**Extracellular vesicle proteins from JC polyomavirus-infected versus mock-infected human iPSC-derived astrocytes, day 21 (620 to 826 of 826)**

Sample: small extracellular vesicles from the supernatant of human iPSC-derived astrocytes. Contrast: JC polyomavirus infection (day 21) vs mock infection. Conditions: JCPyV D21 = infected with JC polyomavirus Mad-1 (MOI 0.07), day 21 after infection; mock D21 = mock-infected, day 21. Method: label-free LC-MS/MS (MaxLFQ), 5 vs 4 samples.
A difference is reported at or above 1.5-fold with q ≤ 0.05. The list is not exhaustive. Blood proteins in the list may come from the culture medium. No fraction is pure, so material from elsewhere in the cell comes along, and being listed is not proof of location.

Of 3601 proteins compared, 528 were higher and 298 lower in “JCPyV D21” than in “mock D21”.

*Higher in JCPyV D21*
- MALT1 – Mucosa-associated lymphoid tissue lymphoma translocation protein 1  2-fold, 5/5 agree, q=0.01
- GALNT17 – Polypeptide N-acetylgalactosaminyltransferase 17  2-fold, 5/5 agree, q=0.02
- TFRC – Transferrin receptor protein 1  2-fold, 5/5 agree, q=0.01
- NUP93 – Nuclear pore complex protein Nup93  2-fold, 5/5 agree, q=0.02
- SARNP – SAP domain-containing ribonucleoprotein  2-fold, 5/5 agree, q=0.05
- ACSL3 – Fatty acid CoA ligase Acsl3  2-fold, 5/5 agree, q=0.01
- TOR1AIP1 – Torsin-1A-interacting protein 1  2-fold, 5/5 agree, q=0.03
- RPS17 – Small ribosomal subunit protein eS17  2-fold, 5/5 agree, q=0.008
- FXR1 – RNA-binding protein FXR1  2-fold, 5/5 agree, q=0.01
- NPC2 – NPC intracellular cholesterol transporter 2  1.9-fold, 5/5 agree, q=0.02
- CD320 – CD320 antigen  1.9-fold, 4/4 agree, q=0.05
- PDIA4 – Protein disulfide-isomerase A4  1.9-fold, 5/5 agree, q=0.009
- APLP2 – Amyloid beta precursor like protein 2  1.9-fold, 5/5 agree, q=0.006
- LMAN2 – Vesicular integral-membrane protein VIP36  1.9-fold, 4/4 agree, q=0.007
- NEK9 – Serine/threonine-protein kinase Nek9  1.9-fold, 5/5 agree, q=0.03
- RPS18 – Small ribosomal subunit protein uS13  1.9-fold, 5/5 agree, q=0.009
- SRPRB – Signal recognition particle receptor subunit beta  1.9-fold, 5/5 agree, q=0.02
- DHRS7B – Dehydrogenase/reductase SDR family member 7B  1.9-fold, 2/2 agree, q=0.05
- ETFB – Electron transfer flavoprotein subunit beta  1.9-fold, 5/5 agree, q=0.01
- CSE1L – Exportin-2  1.9-fold, 5/5 agree, q=0.004
- ERP29 – Endoplasmic reticulum resident protein 29  1.9-fold, 5/5 agree, q=0.01
- PSMG2 – Proteasome assembly chaperone 2  1.9-fold, 5/5 agree, q=0.007
- RPS7 – Small ribosomal subunit protein eS7  1.9-fold, 5/5 agree, q=0.01
- ESYT2 – Extended synaptotagmin-2  1.9-fold, 5/5 agree, q=0.006
- DAGLB – Diacylglycerol lipase-beta  1.9-fold, 5/5 agree, q=0.005
- TPR – Nucleoprotein TPR  1.9-fold, 5/5 agree, q=0.02
- RPN1 – Dolichyl-diphosphooligosaccharide--protein glycosyltransferase subunit 1  1.9-fold, 5/5 agree, q=0.006
- RPL35A – Large ribosomal subunit protein eL33  1.9-fold, 5/5 agree, q=0.01
- EML4 – Echinoderm microtubule-associated protein-like 4  1.9-fold, 5/5 agree, q=0.02
- NUP43 – Nucleoporin Nup43  1.9-fold, 5/5 agree, q=0.01
- GBF1 – Golgi-specific brefeldin A-resistance guanine nucleotide exchange factor 1  1.9-fold, 5/5 agree, q=0.03
- SYNCRIP – Heterogeneous nuclear ribonucleoprotein Q  1.9-fold, 5/5 agree, q=0.02
- FARSA – Phenylalanine--tRNA ligase alpha subunit  1.9-fold, 5/5 agree, q=0.02
- NAA50 – N-alpha-acetyltransferase 50  1.9-fold, 5/5 agree, q=0.009
- PGRMC1 – Membrane-associated progesterone receptor component 1  1.9-fold, 5/5 agree, q=0.03
- SCAMP3 – Secretory carrier-associated membrane protein 3  1.9-fold, 5/5 agree, q=0.01
- NENF – Neudesin  1.9-fold, 5/5 agree, q=0.01
- RPS13 – Small ribosomal subunit protein uS15  1.9-fold, 5/5 agree, q=0.01
- NCEH1 – Neutral cholesterol ester hydrolase 1  1.9-fold, 5/5 agree, q=0.02
- HSPE1 – 10 kDa heat shock protein, mitochondrial  1.9-fold, 5/5 agree, q=0.02
- ETFA – Electron transfer flavoprotein subunit alpha, mitochondrial  1.9-fold, 5/5 agree, q=0.01
- NUCB1 – Nucleobindin-1  1.8-fold, 5/5 agree, q=0.02
- RPS3 – Small ribosomal subunit protein uS3  1.8-fold, 5/5 agree, q=0.01
- PRKCSH – Glucosidase 2 subunit beta  1.8-fold, 5/5 agree, q=0.02
- FAM136A – Protein FAM136A  1.8-fold, 5/5 agree, q=0.01
- FKBP10 – Peptidyl-prolyl cis-trans isomerase FKBP10  1.8-fold, 5/5 agree, q=0.02
- EIF3C/EIF3CL – Eukaryotic translation initiation factor 3 subunit C  1.8-fold, 5/5 agree, q=0.05
- CKAP5 – Cytoskeleton-associated protein 5  1.8-fold, 5/5 agree, q=0.006
- RPL17 – Large ribosomal subunit protein uL22  1.8-fold, 5/5 agree, q=0.03
- RPLP2 – Large ribosomal subunit protein P2  1.8-fold, 5/5 agree, q=0.006
- FAM98B – Protein FAM98B  1.8-fold, 5/5 agree, q=0.02
- SRPK2 – SRSF protein kinase 2  1.8-fold, 5/5 agree, q=0.03
- CRAT – Carnitine O-acetyltransferase  1.8-fold, 5/5 agree, q=0.02
- IGF2BP3 – Insulin-like growth factor 2 mRNA-binding protein 3  1.8-fold, 5/5 agree, q=0.01
- CKAP4 – Cytoskeleton-associated protein 4  1.8-fold, 5/5 agree, q=0.006
- ESYT1 – Extended synaptotagmin-1  1.8-fold, 5/5 agree, q=0.006
- GOLM2 – Protein GOLM2  1.8-fold, 5/5 agree, q=0.03
- P4HB – Protein disulfide-isomerase  1.8-fold, 5/5 agree, q=0.006
- EIF2AK2 – Interferon-induced, double-stranded RNA-activated protein kinase  1.8-fold, 5/5 agree, q=0.02
- RPL9 – Large ribosomal subunit protein uL6  1.8-fold, 5/5 agree, q=0.03
- RPL24 – Large ribosomal subunit protein eL24  1.8-fold, 5/5 agree, q=0.02
- PABPC4 – Polyadenylate-binding protein 4  1.8-fold, 5/5 agree, q=0.03
- QARS1 – Glutamine--tRNA ligase  1.8-fold, 5/5 agree, q=0.02
- WDR26 – WD repeat-containing protein 26  1.8-fold, 5/5 agree, q=0.04
- CACYBP – Calcyclin-binding protein  1.8-fold, 5/5 agree, q=0.005
- RPS5 – Small ribosomal subunit protein uS7  1.8-fold, 5/5 agree, q=0.008
- MESD – LRP chaperone MESD  1.8-fold, 5/5 agree, q=0.008
- COPG1 – Coatomer subunit gamma-1  1.8-fold, 5/5 agree, q=0.02
- APMAP – Adipocyte plasma membrane-associated protein  1.8-fold, 5/5 agree, q=0.01
- G3BP1 – Ras GTPase-activating protein-binding protein 1  1.8-fold, 5/5 agree, q=0.02
- EMC2 – ER membrane protein complex subunit 2  1.8-fold, 5/5 agree, q=0.01
- PPP4C – Serine/threonine-protein phosphatase 4 catalytic subunit  1.8-fold, 5/5 agree, q=0.03
- CYB5A – Cytochrome b5  1.8-fold, 4/4 agree, q=0.03
- ACOT13 – Acyl-coenzyme A thioesterase 13  1.8-fold, 5/5 agree, q=0.04
- LSM14A – Protein LSM14 homolog A  1.8-fold, 4/4 agree, q=0.03
- CCDC47 – PAT complex subunit CCDC47  1.8-fold, 5/5 agree, q=0.02
- SOD2 – Superoxide dismutase [Mn], mitochondrial  1.8-fold, 5/5 agree, q=0.04
- SPCS2 – Signal peptidase complex subunit 2  1.7-fold, 5/5 agree, q=0.03
- LRPAP1 – Alpha-2-macroglobulin receptor-associated protein  1.7-fold, 5/5 agree, q=0.03
- RPS15A – Small ribosomal subunit protein uS8  1.7-fold, 5/5 agree, q=0.01
- CBR3 – Carbonyl reductase [NADPH] 3  1.7-fold, 5/5 agree, q=0.009
- HMOX2 – Heme oxygenase 2  1.7-fold, 5/5 agree, q=0.01
- CST3 – Cystatin-C  1.7-fold, 5/5 agree, q=0.03
- MAP7D1 – MAP7 domain-containing protein 1  1.7-fold, 5/5 agree, q=0.05
- HDLBP – Vigilin  1.7-fold, 5/5 agree, q=0.01
- SAR1A – Small COPII coat GTPase SAR1A  1.7-fold, 5/5 agree, q=0.03
- RPS27 – Small ribosomal subunit protein eS27  1.7-fold, 5/5 agree, q=0.02
- RPL31 – Large ribosomal subunit protein eL31  1.7-fold, 5/5 agree, q=0.04
- CORO1A – Coronin-1A  1.7-fold, 5/5 agree, q=0.05
- RPS12 – Small ribosomal subunit protein eS12  1.7-fold, 5/5 agree, q=0.01
- CPOX – Oxygen-dependent coproporphyrinogen-III oxidase, mitochondrial  1.7-fold, 5/5 agree, q=0.02
- CNPY2 – Protein canopy homolog 2  1.7-fold, 5/5 agree, q=0.05
- POFUT1 – GDP-fucose protein O-fucosyltransferase 1  1.7-fold, 5/5 agree, q=0.01
- NOMO2/NOMO1/NOMO3 – BOS complex subunit NOMO2  1.7-fold, 5/5 agree, q=0.02
- RPL26 – Large ribosomal subunit protein uL24  1.7-fold, 5/5 agree, q=0.03
- PSMG1 – Proteasome assembly chaperone 1  1.7-fold, 5/5 agree, q=0.02
- RPS20 – Small ribosomal subunit protein uS10  1.7-fold, 5/5 agree, q=0.01
- SRP9 – Signal recognition particle 9 kDa protein  1.7-fold, 5/5 agree, q=0.01
- STX5 – Syntaxin-5  1.7-fold, 5/5 agree, q=0.03
- ABHD12 – Lysophosphatidylserine lipase ABHD12  1.7-fold, 5/5 agree, q=0.03
- KARS1 – Lysine--tRNA ligase  1.7-fold, 5/5 agree, q=0.03
- TUBB4B – Tubulin beta-4B chain  1.7-fold, 5/5 agree, q=0.009
- IGF2BP1 – Insulin-like growth factor 2 mRNA-binding protein 1  1.7-fold, 5/5 agree, q=0.007
- NAA15 – N-alpha-acetyltransferase 15, NatA auxiliary subunit  1.7-fold, 5/5 agree, q=0.04
- EIF3A – Eukaryotic translation initiation factor 3 subunit A  1.7-fold, 5/5 agree, q=0.02
- DDX6 – Probable ATP-dependent RNA helicase DDX6  1.7-fold, 5/5 agree, q=0.04
- RPL11 – Large ribosomal subunit protein uL5  1.7-fold, 5/5 agree, q=0.01
- QTRT2 – Queuine tRNA-ribosyltransferase accessory subunit 2  1.7-fold, 5/5 agree, q=0.03
- PITRM1 – Presequence protease, mitochondrial  1.7-fold, 5/5 agree, q=0.02
- FAF2 – FAS-associated factor 2  1.7-fold, 5/5 agree, q=0.02
- PPIH – Peptidyl-prolyl cis-trans isomerase H  1.7-fold, 5/5 agree, q=0.01
- VAPB – Vesicle-associated membrane protein-associated protein B/C  1.7-fold, 5/5 agree, q=0.01
- OGT – UDP-N-acetylglucosamine--peptide N-acetylglucosaminyltransferase 110 kDa subunit  1.7-fold, 5/5 agree, q=0.03
- BAG6 – Large proline-rich protein BAG6  1.7-fold, 5/5 agree, q=0.04
- RTCB – RNA-splicing ligase RtcB homolog  1.7-fold, 5/5 agree, q=0.03
- ACOT7 – Cytosolic acyl coenzyme A thioester hydrolase  1.7-fold, 5/5 agree, q=0.01
- RPAP3 – RNA polymerase II-associated protein 3  1.7-fold, 5/5 agree, q=0.03
- SCAMP1 – Secretory carrier-associated membrane protein 1  1.7-fold, 5/5 agree, q=0.01
- TXNDC9 – Thioredoxin domain-containing protein 9  1.7-fold, 5/5 agree, q=0.02
- MTHFD1 – C-1-tetrahydrofolate synthase, cytoplasmic  1.7-fold, 5/5 agree, q=0.007
- NAA10 – N-alpha-acetyltransferase 10  1.7-fold, 5/5 agree, q=0.01
- PDRG1 – p53 and DNA damage-regulated protein 1  1.7-fold, 5/5 agree, q=0.02
- SEC22B – Vesicle-trafficking protein SEC22b  1.7-fold, 5/5 agree, q=0.02
- COPA – Coatomer subunit alpha  1.7-fold, 5/5 agree, q=0.02
- CLTA – Clathrin light chain A  1.7-fold, 5/5 agree, q=0.04
- HSP90B1 – Endoplasmin  1.7-fold, 5/5 agree, q=0.009
- SSBP1 – Single-stranded DNA-binding protein, mitochondrial  1.7-fold, 5/5 agree, q=0.03
- KIAA1549 – UPF0606 protein KIAA1549  1.7-fold, 5/5 agree, q=0.02
- TPBG – Trophoblast glycoprotein  1.7-fold, 5/5 agree, q=0.02
- TMOD3 – Tropomodulin-3  1.6-fold, 5/5 agree, q=0.03
- PA2G4 – Proliferation-associated protein 2G4  1.6-fold, 5/5 agree, q=0.01
- CASP7 – Caspase-7  1.6-fold, 5/5 agree, q=0.02
- CNPY4 – Protein canopy homolog 4  1.6-fold, 5/5 agree, q=0.04
- SRP14 – Signal recognition particle 14 kDa protein  1.6-fold, 5/5 agree, q=0.01
- EIF3E – Eukaryotic translation initiation factor 3 subunit E  1.6-fold, 5/5 agree, q=0.02
- COPZ1 – Coatomer subunit zeta-1  1.6-fold, 5/5 agree, q=0.03
- TBCE – Tubulin-specific chaperone E  1.6-fold, 5/5 agree, q=0.01
- ACAT1 – Acetyl-CoA acetyltransferase, mitochondrial  1.6-fold, 5/5 agree, q=0.02
- DNAJB11 – DnaJ homolog subfamily B member 11  1.6-fold, 5/5 agree, q=0.01
- TAP1 – Antigen peptide transporter 1  1.6-fold, 5/5 agree, q=0.04
- DRG1 – Developmentally-regulated GTP-binding protein 1  1.6-fold, 5/5 agree, q=0.01
- ELP1 – Elongator complex protein 1  1.6-fold, 4/4 agree, q=0.05
- EIF2S3/EIF2S3B – Eukaryotic translation initiation factor 2 subunit 3  1.6-fold, 5/5 agree, q=0.02
- MSI2 – RNA-binding protein Musashi homolog 2  1.6-fold, 4/4 agree, q=0.05
- LSM5 – U6 snRNA-associated Sm-like protein LSm5  1.6-fold, 5/5 agree, q=0.03
- RPLP0/RPLP0P6 – Large ribosomal subunit protein uL10  1.6-fold, 5/5 agree, q=0.02
- GLUL – Glutamine synthetase  1.6-fold, 5/5 agree, q=0.01
- GOLGA3 – Golgin subfamily A member 3  1.6-fold, 5/5 agree, q=0.02
- RAE1 – mRNA export factor RAE1  1.6-fold, 5/5 agree, q=0.02
- PRPS1 – Ribose-phosphate pyrophosphokinase 1  1.6-fold, 5/5 agree, q=0.04
- RPL22 – Large ribosomal subunit protein eL22  1.6-fold, 5/5 agree, q=0.05
- EIF3D – Eukaryotic translation initiation factor 3 subunit D  1.6-fold, 5/5 agree, q=0.01
- RPL23 – Large ribosomal subunit protein uL14  1.6-fold, 5/5 agree, q=0.04
- ATP2A2 – Sarcoplasmic/endoplasmic reticulum calcium ATPase 2  1.6-fold, 5/5 agree, q=0.03
- ALDH3A2 – Aldehyde dehydrogenase family 3 member A2  1.6-fold, 4/4 agree, q=0.05
- CCT4 – T-complex protein 1 subunit delta  1.6-fold, 5/5 agree, q=0.01
- TOMM70 – Mitochondrial import receptor subunit TOM70  1.6-fold, 5/5 agree, q=0.05
- FSD1 – Fibronectin type III and SPRY domain-containing protein 1  1.6-fold, 5/5 agree, q=0.05
- GMPPA – Mannose-1-phosphate guanylyltransferase regulatory subunit alpha  1.5-fold, 5/5 agree, q=0.03
- SHMT2 – Serine hydroxymethyltransferase, mitochondrial  1.5-fold, 5/5 agree, q=0.03
- RPLP1 – Large ribosomal subunit protein P1  1.5-fold, 5/5 agree, q=0.02
- TUBB – Tubulin beta chain  1.5-fold, 5/5 agree, q=0.01
- P4HTM – Transmembrane prolyl 4-hydroxylase  1.5-fold, 4/4 agree, q=0.04
- RPS10 – Small ribosomal subunit protein eS10  1.5-fold, 5/5 agree, q=0.02
- RPS19 – Small ribosomal subunit protein eS19  1.5-fold, 5/5 agree, q=0.02
- MDH2 – Malate dehydrogenase, mitochondrial  1.5-fold, 5/5 agree, q=0.01
- SCCPDH – Saccharopine dehydrogenase-like oxidoreductase  1.5-fold, 5/5 agree, q=0.05
- RPS15 – Small ribosomal subunit protein uS19  1.5-fold, 5/5 agree, q=0.02
- GNL1 – Guanine nucleotide-binding protein-like 1  1.5-fold, 5/5 agree, q=0.04
- DPY30 – Protein dpy-30 homolog  1.5-fold, 5/5 agree, q=0.03
- RCN1 – Reticulocalbin-1  1.5-fold, 5/5 agree, q=0.02
- YBX1 – Y-box-binding protein 1  1.5-fold, 5/5 agree, q=0.02
- GRK6 – G protein-coupled receptor kinase 6  1.5-fold, 5/5 agree, q=0.03
- PCBP2 – Poly(rC)-binding protein 2  1.5-fold, 5/5 agree, q=0.01
- SCAMP2 – Secretory carrier-associated membrane protein 2  1.5-fold, 5/5 agree, q=0.03
- PDIA3 – Protein disulfide-isomerase A3  1.5-fold, 5/5 agree, q=0.03
- BAG2 – BAG family molecular chaperone regulator 2  1.5-fold, 5/5 agree, q=0.05
- ERP44 – Endoplasmic reticulum resident protein 44  1.5-fold, 5/5 agree, q=0.02
- PRPSAP2 – Phosphoribosyl pyrophosphate synthase-associated protein 2  1.5-fold, 5/5 agree, q=0.02

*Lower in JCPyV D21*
- CNP – 2',3'-cyclic-nucleotide 3'-phosphodiesterase  1.6-fold, 5/5 agree, q=0.02
- NTRK3 – NT-3 growth factor receptor  1.6-fold, 4/4 agree, q=0.04
- SLC12A4 – Solute carrier family 12 member 4  1.6-fold, 5/5 agree, q=0.04
- BRK1 – Protein BRICK1  1.6-fold, 5/5 agree, q=0.03
- ILK – Scaffold protein ILK  1.6-fold, 5/5 agree, q=0.04
- PCDHGB6 – Protocadherin gamma-B6  1.6-fold, 5/5 agree, q=0.02
- NECAP2 – Adaptin ear-binding coat-associated protein 2  1.5-fold, 5/5 agree, q=0.02
- PTPN11 – Tyrosine-protein phosphatase non-receptor type 11  1.5-fold, 5/5 agree, q=0.02
- OTUB1 – Ubiquitin thioesterase OTUB1  1.5-fold, 5/5 agree, q=0.04
- ALCAM – CD166 antigen  1.5-fold, 5/5 agree, q=0.02
- GDI1 – Rab GDP dissociation inhibitor alpha  1.5-fold, 5/5 agree, q=0.03
- TTYH3 – Protein tweety homolog 3  1.5-fold, 5/5 agree, q=0.04
- RRM2B – Ribonucleoside-diphosphate reductase subunit M2 B  1.5-fold, 5/5 agree, q=0.04
- PAWR – PRKC apoptosis WT1 regulator protein  1.5-fold, 5/5 agree, q=0.03
- FAM171A2 – Protein FAM171A2  1.5-fold, 5/5 agree, q=0.03
- PTPRF – Receptor-type tyrosine-protein phosphatase F  1.5-fold, 5/5 agree, q=0.02
- CELSR1 – Cadherin EGF LAG seven-pass G-type receptor 1  1.5-fold, 5/5 agree, q=0.02
- DVL3 – Segment polarity protein dishevelled homolog DVL-3  1.5-fold, 4/4 agree, q=0.04
- NCK2 – Cytoplasmic protein NCK2  1.5-fold, 5/5 agree, q=0.02
- RTKN – Rhotekin  1.5-fold, 3/3 agree, q=0.05
- TJP1 – Tight junction protein 1  1.5-fold, 5/5 agree, q=0.03
- RAB8B – Ras-related protein Rab-8B  1.5-fold, 5/5 agree, q=0.03
- EPS8 – Epidermal growth factor receptor kinase substrate 8  1.5-fold, 5/5 agree, q=0.03
- AAK1 – AP2-associated protein kinase 1  1.5-fold, 5/5 agree, q=0.03
- PAFAH1B1 – Platelet-activating factor acetylhydrolase IB subunit beta  1.5-fold, 5/5 agree, q=0.02
- PPFIBP1 – Liprin-beta-1  1.5-fold, 5/5 agree, q=0.03
- SEPTIN11 – Septin-11  1.5-fold, 5/5 agree, q=0.02
- WDR20 – WD repeat-containing protein 20  1.5-fold, 5/5 agree, q=0.03